Ldhc, L-lactate dehydrogenase C chain, Rattus norvegicus [P19629]

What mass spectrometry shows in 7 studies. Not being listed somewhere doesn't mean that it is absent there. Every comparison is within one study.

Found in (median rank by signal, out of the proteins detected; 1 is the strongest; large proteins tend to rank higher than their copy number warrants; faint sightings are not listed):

  spermatids  no. 17 of 4200 (1 study)
  spermatocytes  no. 19 of 4300 (1 study)
  Sertoli cells  no. 110 of 4400 (1 study)
  lung  no. 150 of 5100 (1 study)
  testis  no. 110 of 3000 (4 studies, 85 to 1300)
  muscle  no. 450 of 1400 (1 study)
  urine  no. 1000 of 1900 (1 study)

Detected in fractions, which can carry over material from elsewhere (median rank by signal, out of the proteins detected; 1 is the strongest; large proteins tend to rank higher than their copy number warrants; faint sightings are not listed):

  spermatids, manchette  no. 130 of 1700 (1 study)

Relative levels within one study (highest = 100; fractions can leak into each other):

  testis 100, kidney 1
  skeletal muscle 100, lung 10, testis 9, kidney 6

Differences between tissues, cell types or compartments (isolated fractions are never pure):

  lung vs kidney, in Rattus norvegicus: 1.6× higher (n=4)
  leg muscle vs kidney, in Rattus norvegicus: 19× higher (n=4)
  testis vs liver, both fresh frozen, in Rattus norvegicus: quantified only in testis frozen (n=4)
  testis vs kidney, in Rattus norvegicus: 1.8× higher (n=4)